**RHTO_00503 Proteophosphoglycan ppg4, Rhodotorula toruloides**

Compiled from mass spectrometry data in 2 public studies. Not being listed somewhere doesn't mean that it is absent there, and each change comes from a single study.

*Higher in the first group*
- Rhodotorula toruloides CBS 14 cells grown in batch bioreactor cultures under nitrogen limitation | xylose vs glucose as sole carbon source | 2.4x (n=3)
- Rhodotorula toruloides cells grown on xylose in batch bioreactors | 120 h stationary phase vs 48 h exponential phase | 3x (n=3)
- Rhodotorula toruloides cells grown on xylose in batch bioreactors | 168 h late stationary phase vs 48 h exponential phase | 2.7x (n=3)